**Os01g0134900 Os01g0134900 protein, Oryza sativa [B9EZD5]**

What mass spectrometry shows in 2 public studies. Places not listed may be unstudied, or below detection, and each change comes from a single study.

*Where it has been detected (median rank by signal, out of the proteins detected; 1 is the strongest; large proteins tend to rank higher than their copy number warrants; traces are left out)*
seedling; rank 1000 of 4200 (1 study)
shoot; rank 2300 of 4300 (1 study)
shoot (Oryza sativa with Rhizoctonia solani); rank 2400 of 4300 (1 study)